## Dars Aspartate--tRNA ligase, cytoplasmic in Rattus norvegicus

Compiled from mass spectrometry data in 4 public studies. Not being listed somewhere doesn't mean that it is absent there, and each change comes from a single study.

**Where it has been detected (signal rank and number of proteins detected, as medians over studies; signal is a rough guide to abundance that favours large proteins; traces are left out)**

- spermatocytes: rank 150 of 4300 (1 study)
- spermatids: rank 160 of 4200 (1 study)
- Sertoli cells: rank 220 of 4400 (1 study)
- R28 cells: rank 440 of 4200 (1 study)
- neurointermediate lobe of pituitary: rank 860 of 7800 (1 study)

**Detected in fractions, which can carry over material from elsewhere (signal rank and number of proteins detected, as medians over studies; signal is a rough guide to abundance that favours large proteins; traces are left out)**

- L6 myoblasts, membranes: rank 880 of 6200 (1 study)

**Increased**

- 3 days of differentiation vs undifferentiated myoblasts [membrane-enriched fraction of rat L6 myoblast cell line differentiated into myotubes]: 1.3× (n=3)
- 7-day myotubes vs undifferentiated myoblasts [membrane-enriched fraction of rat L6 myoblast cell line differentiated into myotubes]: 1.6× (n=3)